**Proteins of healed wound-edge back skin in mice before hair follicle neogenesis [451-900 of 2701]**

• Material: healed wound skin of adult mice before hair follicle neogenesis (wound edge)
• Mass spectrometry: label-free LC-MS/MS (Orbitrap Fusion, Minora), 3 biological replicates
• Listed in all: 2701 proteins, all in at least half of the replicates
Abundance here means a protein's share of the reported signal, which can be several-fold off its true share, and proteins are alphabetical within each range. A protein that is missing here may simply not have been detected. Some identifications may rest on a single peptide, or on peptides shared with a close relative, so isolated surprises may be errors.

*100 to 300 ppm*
symbol,description
Abracl,Costars family protein ABRACL
Acaa2,"3-ketoacyl-CoA thiolase, mitochondrial"
Acly,ATP-citrate synthase
Akr1b8,Aldose reductase-related protein 2
Alyref,THO complex subunit 4
Anpep,Aminopeptidase N
Ap2a2,AP-2 complex subunit alpha-2
Ap2b1,AP-2 complex subunit beta
Apoh,Beta-2-glycoprotein 1
Arpc1a,Actin-related protein 2/3 complex subunit 1A
Arpc3,Actin-related protein 2/3 complex subunit 3
Arpc5,Actin-related protein 2/3 complex subunit 5
Arpp19,cAMP-regulated phosphoprotein 19
Atox1,Copper transport protein ATOX1
Atp5f1d,"ATP synthase F(1) complex subunit delta, mitochondrial"
Atp5pd,"ATP synthase peripheral stalk subunit d, mitochondrial"
Atp6v1b2,"V-type proton ATPase subunit B, brain isoform"
Basp1,Brain acid soluble protein 1
Blmh,Bleomycin hydrolase
Cand1,Cullin-associated NEDD8-dissociated protein 1
Capn1,Calpain-1 catalytic subunit
Capns1,Calpain small subunit 1
Cast,Calpastatin
Cat,Catalase
Cct5,T-complex protein 1 subunit epsilon
Cct7,T-complex protein 1 subunit eta
Cfd,Complement factor D
Chil4,Chitinase-like protein 4
Cmpk1,UMP-CMP kinase
Cnn3,Calponin-3
Cnpy2,Protein canopy homolog 2
Cox6b1,Cytochrome c oxidase subunit 6B1
Cox7a2,"Cytochrome c oxidase subunit 7A2, mitochondrial"
Cox7c,"Cytochrome c oxidase subunit 7C, mitochondrial"
Cpq,Carboxypeptidase Q
Csrp1,Cysteine and glycine-rich protein 1
Csrp2,Cysteine and glycine-rich protein 2
Ctnna1,Catenin alpha-1
Ctsz,Cathepsin Z
Cttn,Src substrate cortactin
Cyb5a,Cytochrome b5
Cycs,"Cytochrome c, somatic"
Dars1,"Aspartate--tRNA ligase, cytoplasmic"
Dbi,Acyl-CoA-binding protein
Dctn1,Dynactin subunit 1
Dhx15,ATP-dependent RNA helicase DHX15
Dnm1,Dynamin-1
Dpp3,Dipeptidyl peptidase 3
Dsc1,Desmocollin-1
Efhd2,EF-hand domain-containing protein D2
Ehd4,EH domain-containing protein 4
Eif2s1,Eukaryotic translation initiation factor 2 subunit 1
Eif3a,Eukaryotic translation initiation factor 3 subunit A
Eif3e,Eukaryotic translation initiation factor 3 subunit E
Eif3f,Eukaryotic translation initiation factor 3 subunit F
Eif4g1,Eukaryotic translation initiation factor 4 gamma 1
Endou,Uridylate-specific endoribonuclease
Epb41l2,Band 4.1-like protein 2
Eppk1,Epiplakin
Eprs1,Bifunctional glutamate/proline--tRNA ligase
Erp44,Endoplasmic reticulum resident protein 44
Esyt1,Extended synaptotagmin-1
Etfa,"Electron transfer flavoprotein subunit alpha, mitochondrial"
Ewsr1,RNA-binding protein EWS
F13a1,Coagulation factor XIII A chain
Fbln5,Fibulin-5
Fermt2,Fermitin family homolog 2
Fus,RNA-binding protein FUS
G6pdx,Glucose-6-phosphate 1-dehydrogenase X
Gars1,Glycine--tRNA ligase
Ggct,Gamma-glutamylcyclotransferase
Ggh,Gamma-glutamyl hydrolase
Gm10020,Ribosomal protein L15
Gm10320,Protein transport protein Sec61 subunit beta
Gm11273,"Cytochrome c oxidase subunit 5B, mitochondrial"
Gnas,Guanine nucleotide-binding protein G(s) subunit alpha isoforms XLas
Gpx1,Glutathione peroxidase 1
Gstm2,Glutathione S-transferase Mu 2
Gstp1,Glutathione S-transferase P 1
Hars1,"Histidine--tRNA ligase, cytoplasmic"
Hnrnpab,Heterogeneous nuclear ribonucleoprotein A/B
Hnrnpc,Heterogeneous nuclear ribonucleoproteins C1/C2
Hnrnpf,Heterogeneous nuclear ribonucleoprotein F
Hnrnpr,Heterogeneous nuclear ribonucleoprotein R
Hprt1,Hypoxanthine-guanine phosphoribosyltransferase
Hspe1,"10 kDa heat shock protein, mitochondrial"
Hyou1,Hypoxia up-regulated protein 1
Idh3a,Isocitrate dehydrogenase
Idh3b,Isocitrate dehydrogenase
Itih1,Inter-alpha-trypsin inhibitor heavy chain H1
Ivl,Involucrin
Khsrp,Far upstream element-binding protein 2
Klkb1,Plasma kallikrein
Kpnb1,Importin subunit beta-1
Lmnb2,Lamin-B2
Lta4h,Leukotriene A-4 hydrolase
Ly6d,Lymphocyte antigen 6D
Mpz,Myelin protein P0
Mvp,Major vault protein
Myh3,Myosin-3
Myh7,Myosin-7
Naca,"Nascent polypeptide-associated complex subunit alpha, muscle-specific form"
Nap1l4,Nap1l4 protein
Nccrp1,F-box only protein 50
Nedd4,E3 ubiquitin-protein ligase NEDD4
Nid1,Nidogen-1
Nono,Non-POU domain-containing octamer-binding protein
Npepps,Puromycin-sensitive aminopeptidase
Npl,N-acetylneuraminate lyase
Oat,"Ornithine aminotransferase, mitochondrial"
Ogdh,2-oxoglutarate dehydrogenase complex component E1
Orm1,Alpha-1-acid glycoprotein 1
Oxct1,"Succinyl-CoA:3-ketoacid coenzyme A transferase 1, mitochondrial"
P3h1,Prolyl 3-hydroxylase 1
P4ha1,Prolyl 4-hydroxylase subunit alpha-1
Park7,Parkinson disease protein 7 homolog
Pcna-ps2,Proliferating cell nuclear antigen
Pdcd6ip,Programmed cell death 6-interacting protein
Pdhb,"Pyruvate dehydrogenase E1 component subunit beta, mitochondrial"
Phgdh,D-3-phosphoglycerate dehydrogenase
Plin3,Perilipin-3
Pnp,Purine nucleoside phosphorylase
Ppl,Periplakin
Ppp1cc,Serine/threonine-protein phosphatase PP1-gamma catalytic subunit
Prdx4,Peroxiredoxin-4
Prkcsh,Glucosidase 2 subunit beta
Psma3,Proteasome subunit alpha type-3
Psma5,Proteasome subunit alpha type-5
Psma6,Proteasome subunit alpha type-6
Psmb5,Proteasome subunit beta type-5
Psmc1,26S proteasome regulatory subunit 4
Psmc2,26S proteasome regulatory subunit 7
Psmc3,26S proteasome regulatory subunit 6A
Psmd1,26S proteasome non-ATPase regulatory subunit 1
Psmd11,26S proteasome non-ATPase regulatory subunit 11
Psmd13,26S proteasome non-ATPase regulatory subunit 13
Psmd2,26S proteasome non-ATPase regulatory subunit 2
Psme2,Proteasome activator complex subunit 2
Ptma,Prothymosin alpha
Qsox1,Sulfhydryl oxidase 1
Rab2a,Ras-related protein Rab-2A
Rac1,"RAS-related C3 botulinum substrate 1, isoform CRA_a"
Rad23b,UV excision repair protein RAD23 homolog B
Ranbp1,Ran-specific GTPase-activating protein
Rap1b,Ras-related protein Rap-1b
Rars1,"Arginine--tRNA ligase, cytoplasmic"
Rbm14,RNA-binding protein 14
Rbm3,RNA-binding protein 3
Rbp1,Retinol-binding protein 1
Reep5,Receptor expression-enhancing protein
Rpl14,Large ribosomal subunit protein eL14
Rpl19,Large ribosomal subunit protein eL19
Rpl24,Large ribosomal subunit protein eL24
Rpl28,Large ribosomal subunit protein eL28
Rpl38,Large ribosomal subunit protein eL38
Rpl9-ps6,"Ribosomal protein L9, pseudogene 6"
Rps17,Small ribosomal subunit protein eS17
Rps24,Small ribosomal subunit protein eS24
Rtn4,Reticulon-4
Samhd1,Deoxynucleoside triphosphate triphosphohydrolase SAMHD1
Sars,"Serine--tRNA ligase, cytoplasmic"
Sdha,"Succinate dehydrogenase [ubiquinone] flavoprotein subunit, mitochondrial"
Sec23a,Protein transport protein Sec23A
Sec61a1,Protein transport protein Sec61 subunit alpha isoform 1
Sept11,"Septin 11, isoform CRA_b"
Septin2,Septin-2
Septin9,Septin-9
Serbp1,SERPINE1 mRNA-binding protein 1
Serpinb12,Serpin B12
Serpinc1,Antithrombin-III
Serpinf2,Alpha-2-antiplasmin
Sh3bgrl3,SH3 domain-binding glutamic acid-rich-like protein 3
Sh3glb1,Endophilin-B1
Sp3,Transcription factor Sp3
Srm,Spermidine synthase
Srrt,Serrate RNA effector molecule homolog
Ssr4,"Signal sequence receptor, delta"
St13,Hsc70-interacting protein
Stfa1,Stefin-1
Sumo3,Small ubiquitin-related modifier
Tchh,Trichohyalin
Tgm3,Protein-glutamine gamma-glutamyltransferase E
Tmed2,Transmembrane emp24 domain-containing protein 2
Tmed9,Transmembrane emp24 domain-containing protein 9
Tmem43,Transmembrane protein 43
Tpm3-rs7,"Tropomyosin 3, related sequence 7"
Trim29,Tripartite motif-containing protein 29
Tuba4a,Tubulin alpha chain
Tufm,"Elongation factor Tu, mitochondrial"
Ube2l3,Ubiquitin-conjugating enzyme E2 L3
Uggt1,UDP-glucose:glycoprotein glucosyltransferase 1
Uqcrc2,"Cytochrome b-c1 complex subunit 2, mitochondrial"
Usp4,Ubiquitin carboxyl-terminal hydrolase 4
Usp5,Ubiquitin carboxyl-terminal hydrolase 5
Vars,Valine--tRNA ligase
Vdac2,Non-selective voltage-gated ion channel VDAC2
Vwa5a,von Willebrand factor A domain-containing protein 5A
Yars,Tyrosine--tRNA ligase
Ybx1,Y-box-binding protein 1

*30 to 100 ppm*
gene,protein_name
Aars1,"Alanine--tRNA ligase, cytoplasmic"
Acadvl,"Very long-chain specific acyl-CoA dehydrogenase, mitochondrial"
Acat1,"Acetyl-CoA acetyltransferase, mitochondrial"
Actbl2,Beta-actin-like protein 2
Actn2,Alpha-actinin-2
Afm,Afamin
Ak1,Adenylate kinase isoenzyme 1
Ak2,"Adenylate kinase 2, mitochondrial"
Akap12,A-kinase anchor protein 12
Aldh3b2,Aldehyde dehydrogenase family 3 member B2
Anxa3,Annexin A3
Aoc3,Amine oxidase [copper-containing] 3
Arhgap1,Rho GTPase-activating protein 1
Arl8b,ADP-ribosylation factor-like protein 8B
Arpc1b,Actin-related protein 2/3 complex subunit
Asah1,Acid ceramidase
Asph,Aspartyl/asparaginyl beta-hydroxylase
Ass1,Argininosuccinate synthase
Atic,Bifunctional purine biosynthesis protein ATIC
Atp2a1,Sarcoplasmic/endoplasmic reticulum calcium ATPase 1
Atp5f1c,"ATP synthase F(1) complex subunit gamma, mitochondrial"
Atp5me,"ATP synthase F(0) complex subunit e, mitochondrial"
Atp5mf,"ATP synthase F(0) complex subunit f, mitochondrial"
Atp5pb,"ATP synthase peripheral stalk subunit b, mitochondrial"
Atp5pf,"ATP synthase peripheral stalk subunit F6, mitochondrial"
Atp5po,"ATP synthase peripheral stalk subunit OSCP, mitochondrial"
Atp6v1e1,V-type proton ATPase subunit E 1
Bcap31,B-cell receptor-associated protein 31
Blvra,Biliverdin reductase A
Blvrb,Flavin reductase (NADPH)
Bzw1,Basic leucine zipper and W2 domain-containing protein 1
C1qbp,"Complement component 1 Q subcomponent-binding protein, mitochondrial"
Ca2,Carbonic anhydrase 2
Caprin1,Caprin-1
Capza2,F-actin-capping protein subunit alpha-2
Cd44,CD44 antigen
Ckb,Creatine kinase B-type
Ckmt1,"Creatine kinase U-type, mitochondrial"
Clec3b,Tetranectin
Clic4,Chloride intracellular channel protein 4
Clu,Clusterin
Cnn2,Calponin-2
Col5a1,Collagen alpha-1(V) chain
Col7a1,Collagen alpha-1(VII) chain
Cope,Coatomer subunit epsilon
Coro1b,Coronin-1B
Coro1c,Coronin-1C
Cox4i1,"Cytochrome c oxidase subunit 4 isoform 1, mitochondrial"
Crip1,Cysteine-rich protein 1
Cstb,Cystatin-B
Ctnnd1,Catenin delta-1
Ctsa,Carboxypeptidase
Ctsc,Dipeptidyl peptidase 1
Ctsh,Pro-cathepsin H
Dab2,Disabled homolog 2
Dbnl,Drebrin-like protein
Dctn2,Dynactin subunit 2
Ddah1,"N(G),N(G)-dimethylarginine dimethylaminohydrolase 1"
Ddb1,DNA damage-binding protein 1
Dlst,"Dihydrolipoyllysine-residue succinyltransferase component of 2-oxoglutarate dehydrogenase complex, mitochondrial"
Dnpep,Aspartyl aminopeptidase
Dpm3,Dolichol-phosphate mannosyltransferase subunit 3
Dpt,Dermatopontin
Dsc3,Desmocollin-3
Ehd1,EH domain-containing protein 1
Eif1,Eukaryotic translation initiation factor 1
Eif2s3x,"Eukaryotic translation initiation factor 2 subunit 3, X-linked"
Eif3b,Eukaryotic translation initiation factor 3 subunit B
Eif3c,Eukaryotic translation initiation factor 3 subunit C
Eif3i,Eukaryotic translation initiation factor 3 subunit I
Elob,Elongin-B
Eloc,Elongin-C
Emc8,ER membrane protein complex subunit 8
Eno3,Beta-enolase
Esd,S-formylglutathione hydrolase
Etf1,Eukaryotic peptide chain release factor subunit 1
F2,Prothrombin
Fabp3,"Fatty acid-binding protein, heart"
Fam114a1,Protein Noxp20
Fbln1,Fibulin-1
Fkbp7,Peptidyl-prolyl cis-trans isomerase FKBP7
Fubp1,Far upstream element-binding protein 1
G3bp1,Ras GTPase-activating protein-binding protein 1
Galk1,Galactokinase
Glg1,Golgi apparatus protein 1
Glo1,Lactoylglutathione lyase
Glod4,Glyoxalase domain-containing protein 4
Glrx,Glutaredoxin-1
Glrx3,Glutaredoxin-3
Gm20431,Predicted gene 20431
Gng12,Guanine nucleotide-binding protein subunit gamma
Got1,"Aspartate aminotransferase, cytoplasmic"
Gpx3,Glutathione peroxidase 3
Gpx7,Glutathione peroxidase 7
Gstm1,Glutathione S-transferase Mu 1
Hint1,Adenosine 5'-monophosphoramidase HINT1
Hk1,Hexokinase-1
Hnrnpa0,Heterogeneous nuclear ribonucleoprotein A0
Hnrnpul2,Heterogeneous nuclear ribonucleoprotein U-like protein 2
Hsd17b4,Peroxisomal multifunctional enzyme type 2
Igf2r,Cation-independent mannose-6-phosphate receptor
Ighg1,Ig gamma-1 chain C region secreted form
Ighg2b,Immunoglobulin heavy constant gamma 2B
Ighm,Ig mu chain C region
Ighv1-81,Immunoglobulin heavy variable 1-81
Igkc,Immunoglobulin kappa constant
Ilk,Scaffold protein ILK
Impa1,Inositol monophosphatase 1
Ipo5,Importin-5
Itgav,Integrin alpha-V
Itih2,"Inter-alpha trypsin inhibitor, heavy chain 2"
Itih3,Inter-alpha-trypsin inhibitor heavy chain H3
Itih4,"Inter alpha-trypsin inhibitor, heavy chain 4"
Kctd12,BTB/POZ domain-containing protein KCTD12
Kif5b,Kinesin-1 heavy chain
Klk7,Kallikrein-7
Krt19,"Keratin, type I cytoskeletal 19"
Krt33a,"Keratin, type I cuticular Ha3-I"
Lamb1,Laminin subunit beta-1
Lamc1,Laminin subunit gamma-1
Lamp1,Lysosome-associated membrane glycoprotein 1
Lap3,Cytosol aminopeptidase
Lars1,"Leucine--tRNA ligase, cytoplasmic"
Lgmn,Legumain
Lima1,LIM domain and actin-binding protein 1
Lman1,Protein ERGIC-53
Lman2,Vesicular integral-membrane protein VIP36
Lpp,Lipoma-preferred partner homolog
Lrpap1,Alpha-2-macroglobulin receptor-associated protein
Lyn,Tyrosine-protein kinase Lyn
Macroh2a1,Core histone macro-H2A.1
Man2a1,Alpha-mannosidase 2
Manf,Mesencephalic astrocyte-derived neurotrophic factor
Me1,NADP-dependent malic enzyme
Mgll,Monoglyceride lipase
Mrc1,Macrophage mannose receptor 1
Mtco2,Cytochrome c oxidase subunit 2
Mtpn,Myotrophin
Myo1c,Unconventional myosin-Ic
Nans,N-acetylneuraminate-9-phosphate synthase
Napa,Alpha-soluble NSF attachment protein
Nars1,"Asparagine--tRNA ligase, cytoplasmic"
Ndufa4,Cytochrome c oxidase subunit NDUFA4
Ndufs1,"NADH-ubiquinone oxidoreductase 75 kDa subunit, mitochondrial"
Ndufs3,"NADH dehydrogenase [ubiquinone] iron-sulfur protein 3, mitochondrial"
Nedd8,Ubiquitin-like protein NEDD8
Nefl,Neurofilament light polypeptide
Ngp,Neutrophilic granule protein
Nop56,Nucleolar protein 56
Npc2,NPC intracellular cholesterol transporter 2
Nucb2,Nucleobindin-2
Olfml3,Olfactomedin-like protein 3
Paics,Bifunctional phosphoribosylaminoimidazole carboxylase/phosphoribosylaminoimidazole succinocarboxamide synthetase
Pcbp2,Poly(rC)-binding protein 2
Pcnx2,Pecanex-like protein 2
Pcolce,Procollagen C-endopeptidase enhancer 1
Pdap1,28 kDa heat- and acid-stable phosphoprotein
Pdha1,"Pyruvate dehydrogenase E1 component subunit alpha, somatic form, mitochondrial"
Pdlim1,PDZ and LIM domain protein 1
Pdxdc1,"MCG129810, isoform CRA_c"
Pfkp,ATP-dependent 6-phosphofructokinase
Pgls,6-phosphogluconolactonase
Pgm1,Phosphoglucomutase-1
Pgm2,Phosphopentomutase
Phb2,Prohibitin-2
Picalm,Phosphatidylinositol-binding clathrin assembly protein
Pitrm1,"Presequence protease, mitochondrial"
Plod1,"Procollagen-lysine,2-oxoglutarate 5-dioxygenase 1"
Ppp2r5a,Serine/threonine-protein phosphatase 2A 56 kDa regulatory subunit alpha isoform
Prelp,Prolargin
Prep,Prolyl endopeptidase
Prph,Peripherin
Psat1,Phosphoserine aminotransferase
Psma1,Proteasome subunit alpha type-1
Psma2,Proteasome subunit alpha type-2
Psma4,Proteasome subunit alpha type-4
Psmb1,Proteasome subunit beta type-1
Psmb2,Proteasome subunit beta type-2
Psmb4,Proteasome subunit beta type-4
Psmb6,Proteasome subunit beta type-6
Psmb9,Proteasome subunit beta type
Psmc5,26S proteasome regulatory subunit 8
Psmc6,26S proteasome regulatory subunit 10B
Psmd12,26S proteasome non-ATPase regulatory subunit 12
Psmd6,26S proteasome non-ATPase regulatory subunit 6
Pycr1,"Pyrroline-5-carboxylate reductase 1, mitochondrial"
Rab10,Ras-related protein Rab-10
Rab6a,Ras-related protein Rab-6A
Rangap1,Ran GTPase-activating protein 1
Rbbp4,Histone-binding protein RBBP4
Rbmxl1,"RNA binding motif protein, X-linked-like-1"
Rhog,Rho-related GTP-binding protein RhoG
Rnpep,Aminopeptidase B
Rpl13a-ps1,"Ribosomal protein 13A, pseudogene 1"
Rpl18a,60S ribosomal protein L18a
Rpl22l1,Ribosomal protein eL22-like 1
Rpl30,Large ribosomal subunit protein eL30
Rpl32,Large ribosomal subunit protein eL32
Rpl36,Large ribosomal subunit protein eL36
Rplp1,Large ribosomal subunit protein P1
Rps15,Small ribosomal subunit protein uS19
Rps23,Small ribosomal subunit protein uS12
Rps27l,40S ribosomal protein S27
Rps6ka3,Ribosomal protein S6 kinase alpha-3
Rtcb,RNA-splicing ligase RtcB homolog
Ruvbl1,RuvB-like 1
S100a16,Protein S100-A16
S100a8,Protein S100-A8
Sar1a,Small COPII coat GTPase SAR1A
Sdhb,"Succinate dehydrogenase [ubiquinone] iron-sulfur subunit, mitochondrial"
Sec13,Protein SEC13 homolog
Sec22b,Vesicle-trafficking protein SEC22b
Serpina12,Serpin A12
Serpina6,Corticosteroid-binding globulin
Serpinb1a,Leukocyte elastase inhibitor A
Serpinb3a,"Serine (or cysteine) peptidase inhibitor, clade B (ovalbumin), member 3A"
Serping1,Plasma protease C1 inhibitor
Sf1,Splicing factor 1
Sf3b1,Splicing factor 3B subunit 1
Sh3bgrl,Adapter Sh3bgrl
Sh3gl1,Endophilin-A2
Snrpd3,Small nuclear ribonucleoprotein Sm D3
Snx2,Sorting nexin-2
Snx3,"Sorting nexin 3, isoform CRA_b"
Sparc,SPARC
Srsf5,"MCG7614, isoform CRA_c"
Srsf7,Serine/arginine-rich splicing factor 7
Ssb,Lupus La protein homolog
Stat1,Signal transducer and activator of transcription
Sub1,Activated RNA polymerase II transcriptional coactivator p15
Tardbp,TAR DNA-binding protein 43
Tars1,"Threonine--tRNA ligase 1, cytoplasmic"
Thbs2,Thrombospondin-2
Thbs3,Thrombospondin-3
Tnxb,Tenascin X
Tpd52,Tumor protein D52
Tpd52l2,Tumor protein D54
Tsn,Translin
Tuba1c,Tubulin alpha-1C chain
Twf1,Twinfilin-1
Txndc17,Thioredoxin domain-containing protein 17
Txnl1,Thioredoxin-like protein 1
Uap1l1,UDP-N-acetylhexosamine pyrophosphorylase-like protein 1
Ubqln2,Ubiquilin-2
Ugdh,UDP-glucose 6-dehydrogenase
Uqcrc1,"Cytochrome b-c1 complex subunit 1, mitochondrial"
Vapb,"Vesicle-associated membrane protein, associated protein B and C"
Vcan,Versican core protein
Vps29,Vacuolar protein sorting-associated protein 29
Xdh,Xanthine dehydrogenase/oxidase
Xpo1,Exportin-1